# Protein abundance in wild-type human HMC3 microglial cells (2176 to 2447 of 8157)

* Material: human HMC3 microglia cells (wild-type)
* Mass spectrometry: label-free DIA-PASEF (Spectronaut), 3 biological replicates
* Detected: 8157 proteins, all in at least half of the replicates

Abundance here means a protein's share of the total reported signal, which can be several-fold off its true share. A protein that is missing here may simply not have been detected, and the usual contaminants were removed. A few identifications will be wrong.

| rank | gene | name | abundance (ppm) |
| --- | --- | --- | --- |
| 2176 | TIMM8A | Mitochondrial import inner membrane translocase subunit Tim8 A | 87 |
| 2177 | B2RCM3 | Calpain-2 catalytic subunit | 87 |
| 2178 | MRPL53 | Large ribosomal subunit protein mL53 | 87 |
| 2179 | SYNGR1 | Synaptogyrin-1 | 87 |
| 2180 | USP47 | Ubiquitin carboxyl-terminal hydrolase 47 | 87 |
| 2181 | CWC27 | Spliceosome-associated protein CWC27 homolog | 87 |
| 2182 | FAHD1 | Oxaloacetate tautomerase FAHD1, mitochondrial | 86 |
| 2183 | PAK1IP1 | p21-activated protein kinase-interacting protein 1 | 86 |
| 2184 | GET4 | Golgi to ER traffic protein 4 homolog | 86 |
| 2185 | DDX23 | Probable ATP-dependent RNA helicase DDX23 | 86 |
| 2186 | ERCC6L | DNA excision repair protein ERCC-6-like | 86 |
| 2187 | PQBP1 | Polyglutamine-binding protein 1 | 86 |
| 2188 | FASTKD2 | FAST kinase domain-containing protein 2, mitochondrial | 86 |
| 2189 | ADK | Adenosine kinase | 86 |
| 2190 | STXBP3 | Syntaxin-binding protein 3 | 86 |
| 2191 | AAAS | Aladin | 86 |
| 2192 | NELFE | Negative elongation factor E | 86 |
| 2193 | GLB1 | Beta-galactosidase | 86 |
| 2194 | ZC3HC1 | Zinc finger C3HC-type protein 1 | 86 |
| 2195 | WAPL | Wings apart-like protein homolog | 86 |
| 2196 | ELMO2 | Engulfment and cell motility protein 2 | 86 |
| 2197 | BOLA2 | BolA-like protein 2 | 85 |
| 2198 | DNAJC3 | DnaJ homolog subfamily C member 3 | 85 |
| 2199 | MYEF2 | Myelin expression factor 2 | 85 |
| 2200 | TJP2 | Tight junction protein 2 | 85 |
| 2201 | RNF213 | Ring finger protein 213 | 85 |
| 2202 | RBFOX2 | RNA binding protein fox-1 homolog 2 | 85 |
| 2203 | EMC3 | ER membrane protein complex subunit 3 | 85 |
| 2204 | MGST3 | Glutathione S-transferase 3, mitochondrial | 85 |
| 2205 | PREP | Prolyl endopeptidase | 85 |
| 2206 | PI4KA | Phosphatidylinositol 4-kinase alpha | 84 |
| 2207 | ZC3H15 | Zinc finger CCCH domain-containing protein 15 | 84 |
| 2208 | DPH5 | Diphthine methyl ester synthase | 84 |
| 2209 | ECH1 | Delta(3,5)-Delta(2,4)-dienoyl-CoA isomerase, mitochondrial | 84 |
| 2210 | MICOS13 | MICOS complex subunit MIC13 | 84 |
| 2211 | PABPC4 | Polyadenylate-binding protein 4 | 84 |
| 2212 | KRI1 | Protein KRI1 homolog | 84 |
| 2213 | CRIP2 | Cysteine-rich protein 2 | 84 |
| 2214 | PTPN14 | Tyrosine-protein phosphatase non-receptor type 14 | 84 |
| 2215 | CSNK2B | Casein kinase II subunit beta | 84 |
| 2216 | ZNF598 | E3 ubiquitin-protein ligase ZNF598 | 84 |
| 2217 | FLYWCH1 | FLYWCH-type zinc finger-containing protein 1 | 84 |
| 2218 | ATXN2 | Ataxin 2 | 84 |
| 2219 | FABP5 | Fatty acid-binding protein 5 | 84 |
| 2220 | PHLDB1 | Pleckstrin homology-like domain family B member 1 | 84 |
| 2221 | PPP1R9B | Neurabin-2 | 84 |
| 2222 | NOP16 | Nucleolar protein 16 | 84 |
| 2223 | MAPK14 | Mitogen-activated protein kinase 14 | 84 |
| 2224 | TXNDC9 | Thioredoxin domain-containing protein 9 | 84 |
| 2225 | PAIP1 | Polyadenylate-binding protein-interacting protein 1 | 84 |
| 2226 | MON2 | Protein MON2 homolog | 84 |
| 2227 | PPIL4 | Peptidyl-prolyl cis-trans isomerase-like 4 | 84 |
| 2228 | DDX49 | Probable ATP-dependent RNA helicase DDX49 | 84 |
| 2229 | PPID | Peptidyl-prolyl cis-trans isomerase D | 84 |
| 2230 | PDLIM4 | PDZ and LIM domain protein 4 | 83 |
| 2231 | NADK2 | NAD kinase 2, mitochondrial | 83 |
| 2232 | PNO1 | RNA-binding protein PNO1 | 83 |
| 2233 | ZFYVE16 | Zinc finger FYVE domain-containing protein 16 | 83 |
| 2234 | TTPAL | Alpha-tocopherol transfer protein-like | 83 |
| 2235 | DAB2 | Disabled homolog 2 | 83 |
| 2236 | RBM27 | RNA-binding protein 27 | 83 |
| 2237 | PEG10 | Retrotransposon-derived protein PEG10 | 83 |
| 2238 | ASH2L | Set1/Ash2 histone methyltransferase complex subunit ASH2 | 83 |
| 2239 | MRM3 | rRNA methyltransferase 3, mitochondrial | 83 |
| 2240 | EIF2D | Eukaryotic translation initiation factor 2D | 83 |
| 2241 | C17orf75 | Protein Njmu-R1 | 83 |
| 2242 | ARHGAP18 | Rho GTPase-activating protein 18 | 83 |
| 2243 | XAB2 | Pre-mRNA-splicing factor SYF1 | 83 |
| 2244 | GNL2 | Nucleolar GTP-binding protein 2 | 83 |
| 2245 | TMED8 | Protein TMED8 | 83 |
| 2246 | MAD1L1 | Mitotic spindle assembly checkpoint protein MAD1 | 82 |
| 2247 | EXOC7 | Exocyst complex component 7 | 82 |
| 2248 | MRE11 | Double-strand break repair protein MRE11 | 82 |
| 2249 | RBM25 | RNA-binding protein 25 | 82 |
| 2250 | RBMS2 | RNA-binding motif, single-stranded-interacting protein 2 | 82 |
| 2251 | UBE2L6 | Ubiquitin/ISG15-conjugating enzyme E2 L6 | 82 |
| 2252 | PTPN9 | Tyrosine-protein phosphatase non-receptor type 9 | 82 |
| 2253 | RNF40 | E3 ubiquitin-protein ligase BRE1B | 82 |
| 2254 | PRXL2A | Peroxiredoxin-like 2A | 82 |
| 2255 | CDCA8 | Borealin | 82 |
| 2256 | GOSR2 | Golgi SNAP receptor complex member 2 | 82 |
| 2257 | MED24 | Mediator of RNA polymerase II transcription subunit 24 | 82 |
| 2258 | HARS2 | Histidine--tRNA ligase, mitochondrial | 82 |
| 2259 | RAI1 | Retinoic acid-induced protein 1 | 82 |
| 2260 | SARNP | SAP domain-containing ribonucleoprotein | 82 |
| 2261 | NMD3 | 60S ribosomal export protein NMD3 | 82 |
| 2262 | MRPL45 | Large ribosomal subunit protein mL45 | 82 |
| 2263 | FXR2 | RNA-binding protein FXR2 | 82 |
| 2264 | ALDOC | Fructose-bisphosphate aldolase C | 82 |
| 2265 | A8QI98 | Exosome complex exonuclease RRP44 | 82 |
| 2266 | IRF3 | Interferon regulatory factor 3 | 82 |
| 2267 | EPN3 | Epsin-3 | 82 |
| 2268 | WTAP | Pre-mRNA-splicing regulator WTAP | 82 |
| 2269 | WDR82 | WD repeat-containing protein 82 | 82 |
| 2270 | KIFBP | KIF-binding protein | 82 |
| 2271 | PRKCI | Protein kinase C iota type | 82 |
| 2272 | ATP5PF | ATP synthase peripheral stalk subunit F6, mitochondrial | 82 |
| 2273 | KGD4 | Alpha-ketoglutarate dehydrogenase component 4 | 82 |
| 2274 | OXCT1 | Succinyl-CoA:3-ketoacid coenzyme A transferase 1, mitochondrial | 82 |
| 2275 | FRYL | FRY like transcription coactivator | 81 |
| 2276 | ASAP1 | Arf-GAP with SH3 domain, ANK repeat and PH domain-containing protein 1 | 81 |
| 2277 | USP15 | Ubiquitin carboxyl-terminal hydrolase 15 | 81 |
| 2278 | GABARAPL2 | Gamma-aminobutyric acid receptor-associated protein-like 2 | 81 |
| 2279 | ANAPC1 | Anaphase-promoting complex subunit 1 | 81 |
| 2280 | TIMP2 | Metalloproteinase inhibitor 2 | 81 |
| 2281 | PFDN4 | Prefoldin subunit 4 | 81 |
| 2282 | CIT | Citron Rho-interacting kinase | 81 |
| 2283 | ILVBL | 2-hydroxyacyl-CoA lyase 2 | 81 |
| 2284 | RAB8A | Ras-related protein Rab-8A | 81 |
| 2285 | B7Z6S9 | Glucosylceramidase | 81 |
| 2286 | ERCC3 | General transcription and DNA repair factor IIH helicase/translocase subunit XPB | 81 |
| 2287 | VPS4B | Vacuolar protein sorting-associated protein 4B | 81 |
| 2288 | AQR | RNA helicase aquarius | 81 |
| 2289 | LRBA | Lipopolysaccharide-responsive and beige-like anchor protein | 81 |
| 2290 | hCG_2002731 | Protein pelota homolog | 81 |
| 2291 | NCAPD3 | Condensin-2 complex subunit D3 | 81 |
| 2292 | ENSA | Alpha-endosulfine | 80 |
| 2293 | BRK1 | Protein BRICK1 | 80 |
| 2294 | CMC1 | COX assembly mitochondrial protein homolog | 80 |
| 2295 | SLC4A1AP | Kanadaptin | 80 |
| 2296 | PDCL3 | Phosducin-like protein 3 | 80 |
| 2297 | SEC61A1 | Protein transport protein Sec61 subunit alpha isoform 1 | 80 |
| 2298 | EARS2 | Nondiscriminating glutamyl-tRNA synthetase EARS2, mitochondrial | 80 |
| 2299 | CDK7 | Cyclin-dependent kinase 7 | 80 |
| 2300 | PRPF38B | Pre-mRNA-splicing factor 38B | 80 |
| 2301 | AKT1S1 | Proline-rich AKT1 substrate 1 | 80 |
| 2302 | ZNF512 | Zinc finger protein 512 | 80 |
| 2303 | GTF2H4 | General transcription factor IIH subunit 4 | 80 |
| 2304 | NUP214 | Nuclear pore complex protein Nup214 | 80 |
| 2305 | RPL36A | Large ribosomal subunit protein eL42 | 80 |
| 2306 | RASA1 | Ras GTPase-activating protein 1 | 80 |
| 2307 | BIRC5 | Baculoviral IAP repeat-containing protein 5 | 80 |
| 2308 | GET3 | ATPase GET3 | 80 |
| 2309 | TMX3 | Protein disulfide-isomerase TMX3 | 79 |
| 2310 | CELF1 | CUG triplet repeat, RNA binding protein 1, isoform CRA_c | 79 |
| 2311 | STK10 | Serine/threonine-protein kinase 10 | 79 |
| 2312 | PIK3C2A | Phosphatidylinositol 4-phosphate 3-kinase C2 domain-containing subunit alpha | 79 |
| 2313 | XPO6 | Exportin-6 | 79 |
| 2314 | SLC25A10 | Solute carrier family 25 member 10 | 79 |
| 2315 | UPF3B | Regulator of nonsense transcripts 3B | 79 |
| 2316 | OGA | Protein O-GlcNAcase | 79 |
| 2317 | MRPL15 | Large ribosomal subunit protein uL15m | 79 |
| 2318 | DNTTIP1 | Deoxynucleotidyltransferase terminal-interacting protein 1 | 79 |
| 2319 | OS9 | Protein OS-9 | 79 |
| 2320 | FBLIM1 | Filamin-binding LIM protein 1 | 79 |
| 2321 | DHX36 | ATP-dependent DNA/RNA helicase DHX36 | 79 |
| 2322 | CEBPZ | CCAAT/enhancer-binding protein zeta | 79 |
| 2323 | DUS2 | tRNA-dihydrouridine(20) synthase [NAD(P)+]-like | 79 |
| 2324 | LSM14B | Protein LSM14 homolog B | 79 |
| 2325 | DDX24 | ATP-dependent RNA helicase DDX24 | 79 |
| 2326 | KIF2C | Kinesin-like protein KIF2C | 78 |
| 2327 | DHPS | Deoxyhypusine synthase | 78 |
| 2328 | RANBP3 | Ran-binding protein 3 | 78 |
| 2329 | ACSL1 | Long-chain-fatty-acid--CoA ligase 1 | 78 |
| 2330 | SARS2 | Serine--tRNA ligase, mitochondrial | 78 |
| 2331 | AGRN | Agrin | 78 |
| 2332 | HTATSF1 | 17S U2 SnRNP complex component HTATSF1 | 78 |
| 2333 | MEMO1 | Protein MEMO1 | 78 |
| 2334 | GLMN | Glomulin | 78 |
| 2335 | PRMT3 | Protein arginine N-methyltransferase 3 | 78 |
| 2336 | MRPL22 | Large ribosomal subunit protein uL22m | 78 |
| 2337 | CENPV | Centromere protein V | 78 |
| 2338 | TCERG1 | Transcription elongation regulator 1 | 78 |
| 2339 | ANXA4 | Annexin A4 | 78 |
| 2340 | NDUFA10 | NADH dehydrogenase [ubiquinone] 1 alpha subcomplex subunit 10, mitochondrial | 78 |
| 2341 | PALLD | Palladin | 78 |
| 2342 | STX12 | Syntaxin-12 | 78 |
| 2343 | RRP7A | Ribosomal RNA-processing protein 7 homolog A | 78 |
| 2344 | DCK | Deoxycytidine kinase | 78 |
| 2345 | CDKN2AIP | CDKN2A-interacting protein | 78 |
| 2346 | IFT25 | Intraflagellar transport protein 25 homolog | 78 |
| 2347 | GYG1 | Glycogenin-1 | 78 |
| 2348 | SCAMP2 | Secretory carrier-associated membrane protein 2 | 78 |
| 2349 | GSK3B | Glycogen synthase kinase-3 beta | 77 |
| 2350 | NIP7 | 60S ribosome subunit biogenesis protein NIP7 homolog | 77 |
| 2351 | GFRA1 | GDNF family receptor alpha-1 | 77 |
| 2352 | PLRG1 | Pleiotropic regulator 1 | 77 |
| 2353 | ZC3HAV1 | Zinc finger CCCH-type containing, antiviral 1 | 77 |
| 2354 | PCYOX1 | Prenylcysteine oxidase 1 | 77 |
| 2355 | CHP1 | Calcineurin B homologous protein 1 | 77 |
| 2356 | SLK | STE20-like serine/threonine-protein kinase | 77 |
| 2357 | NOTCH3 | Neurogenic locus notch homolog protein 3 | 77 |
| 2358 | ZNRD2 | Protein ZNRD2 | 77 |
| 2359 | CDC123 | Translation initiation factor eIF2 assembly protein | 77 |
| 2360 | PCCB | Propionyl-CoA carboxylase beta chain, mitochondrial | 77 |
| 2361 | RIC8A | Chaperone Ric-8A | 77 |
| 2362 | SLC25A15 | Mitochondrial ornithine transporter 1 | 77 |
| 2363 | ARID1A | AT-rich interactive domain-containing protein 1A | 77 |
| 2364 | HLTF | Helicase-like transcription factor | 77 |
| 2365 | ACTR10 | Actin-related protein 10 | 77 |
| 2366 | WDR6 | tRNA (34-2'-O)-methyltransferase regulator WDR6 | 77 |
| 2367 | AARS2 | Alanine--tRNA ligase, mitochondrial | 77 |
| 2368 | FBXO2 | F-box only protein 2 | 77 |
| 2369 | BPNT1 | 3'(2'), 5'-bisphosphate nucleotidase 1 | 77 |
| 2370 | LAMP1 | Lysosome-associated membrane glycoprotein 1 | 76 |
| 2371 | WBP11 | WW domain-binding protein 11 | 76 |
| 2372 | TFIP11 | Tuftelin-interacting protein 11 | 76 |
| 2373 | PRC1 | Protein regulator of cytokinesis 1 | 76 |
| 2374 | VPS13C | Intermembrane lipid transfer protein VPS13C | 76 |
| 2375 | ADPRS | ADP-ribosylhydrolase ARH3 | 76 |
| 2376 | CDK5RAP1 | Mitochondrial tRNA methylthiotransferase CDK5RAP1 | 76 |
| 2377 | EGFR | Epidermal growth factor receptor | 76 |
| 2378 | RBPMS | RNA-binding protein with multiple splicing | 76 |
| 2379 | RBM15 | RNA-binding protein 15 | 76 |
| 2380 | SAMM50 | Sorting and assembly machinery component 50 homolog | 76 |
| 2381 | MORC2 | ATPase MORC2 | 76 |
| 2382 | ERP44 | Endoplasmic reticulum resident protein 44 | 76 |
| 2383 | MUT | Methylmalonyl-CoA mutase, mitochondrial | 76 |
| 2384 | RGS10 | Regulator of G-protein signaling 10 | 76 |
| 2385 | B4DG47 | cDNA FLJ56967, highly similar to Adapter-relatedprotein complex 1 beta-1 subunit | 76 |
| 2386 | TRIM33 | Tripartite motif-containing 33, isoform CRA_a | 76 |
| 2387 | Q59E90 | Alpha-mannosidase | 76 |
| 2388 | RHOT2 | Mitochondrial Rho GTPase 2 | 76 |
| 2389 | RAP1GDS1 | Rap1 GTPase-GDP dissociation stimulator 1 | 76 |
| 2390 | FUCA1 | Tissue alpha-L-fucosidase | 76 |
| 2391 | PDE6D | Retinal rod rhodopsin-sensitive cGMP 3',5'-cyclic phosphodiesterase subunit delta | 76 |
| 2392 | OSGEP | tRNA N6-adenosine threonylcarbamoyltransferase | 76 |
| 2393 | EPS15L1 | Epidermal growth factor receptor substrate 15-like 1 | 76 |
| 2394 | ANKRD17 | Ankyrin repeat domain-containing protein 17 | 76 |
| 2395 | GEMIN4 | Gem nuclear organelle associated protein 4 | 75 |
| 2396 | POP1 | Ribonucleases P/MRP protein subunit POP1 | 75 |
| 2397 | PSMF1 | Proteasome inhibitor PI31 subunit | 75 |
| 2398 | TRMT2A | tRNA (uracil-5-)-methyltransferase homolog A | 75 |
| 2399 | CDC27 | Cell division cycle protein 27 homolog | 75 |
| 2400 | DHRS7 | Dehydrogenase/reductase SDR family member 7 | 75 |
| 2401 | CKAP2L | Cytoskeleton-associated protein 2-like | 75 |
| 2402 | STUB1 | E3 ubiquitin-protein ligase CHIP | 75 |
| 2403 | ABCF3 | ATP-binding cassette sub-family F member 3 | 75 |
| 2404 | PRPF3 | U4/U6 small nuclear ribonucleoprotein Prp3 | 75 |
| 2405 | SRPK2 | SRSF protein kinase 2 | 75 |
| 2406 | ORC3 | Origin recognition complex subunit 3 | 75 |
| 2407 | PLS1 | Plastin-1 | 75 |
| 2408 | IFT74 | Intraflagellar transport protein 74 homolog | 75 |
| 2409 | BCAR1 | Breast cancer anti-estrogen resistance protein 1 | 75 |
| 2410 | TGFB1I1 | Transforming growth factor beta-1-induced transcript 1 protein | 75 |
| 2411 | ERCC2 | General transcription and DNA repair factor IIH helicase subunit XPD | 75 |
| 2412 | PLCB3 | 1-phosphatidylinositol 4,5-bisphosphate phosphodiesterase beta-3 | 74 |
| 2413 | BRD2 | Bromodomain-containing protein 2 | 74 |
| 2414 | GNE | Bifunctional UDP-N-acetylglucosamine 2-epimerase/N-acetylmannosamine kinase | 74 |
| 2415 | MRPL38 | Large ribosomal subunit protein mL38 | 74 |
| 2416 | LSM4 | U6 snRNA-associated Sm-like protein LSm4 | 74 |
| 2417 | ORC2 | Origin recognition complex subunit 2 | 74 |
| 2418 | SLC25A12 | Electrogenic aspartate/glutamate antiporter SLC25A12, mitochondrial | 74 |
| 2419 | CCDC134 | Coiled-coil domain-containing protein 134 | 74 |
| 2420 | RIMOC1 | RAB7A-interacting MON1-CCZ1 complex subunit 1 | 74 |
| 2421 | RBBP5 | Retinoblastoma-binding protein 5 | 74 |
| 2422 | CHAF1B | Chromatin assembly factor 1 subunit B | 74 |
| 2423 | NEDD8 | Ubiquitin-like protein NEDD8 | 74 |
| 2424 | GLRX | Glutaredoxin-1 | 74 |
| 2425 | WDHD1 | WD repeat and HMG-box DNA-binding protein 1 | 74 |
| 2426 | UBQLN2 | Ubiquilin-2 | 74 |
| 2427 | PAFAH1B3 | Platelet-activating factor acetylhydrolase IB subunit alpha1 | 74 |
| 2428 | PLK1 | Serine/threonine-protein kinase PLK1 | 74 |
| 2429 | SPRYD4 | SPRY domain-containing protein 4 | 74 |
| 2430 | TAPBP | Tapasin | 74 |
| 2431 | PGRMC2 | Membrane-associated progesterone receptor component 2 | 74 |
| 2432 | OSBPL8 | Oxysterol-binding protein-related protein 8 | 73 |
| 2433 | PPP1R8 | Nuclear inhibitor of protein phosphatase 1 | 73 |
| 2434 | OPA1 | Dynamin-like GTPase OPA1, mitochondrial | 73 |
| 2435 | LZIC | Protein LZIC | 73 |
| 2436 | PCYT1A | Choline-phosphate cytidylyltransferase A | 73 |
| 2437 | DNAJB4 | DnaJ homolog subfamily B member 4 | 73 |
| 2438 | HMGCS1 | Hydroxymethylglutaryl-CoA synthase, cytoplasmic | 73 |
| 2439 | TRAPPC2L | Trafficking protein particle complex subunit 2-like protein | 73 |
| 2440 | POLR2H | DNA-directed RNA polymerases I, II, and III subunit RPABC3 | 73 |
| 2441 | ADNP | Activity-dependent neuroprotector homeobox protein | 73 |
| 2442 | NCDN | Neurochondrin | 73 |
| 2443 | POLR1C | DNA-directed RNA polymerases I and III subunit RPAC1 | 73 |
| 2444 | TRMT1L | tRNA (guanine(27)-N(2))-dimethyltransferase | 73 |
| 2445 | GCLM | Glutamate--cysteine ligase regulatory subunit | 73 |
| 2446 | HINT1 | Adenosine 5'-monophosphoramidase HINT1 | 73 |
| 2447 | METTL1 | tRNA (guanine-N(7)-)-methyltransferase | 73 |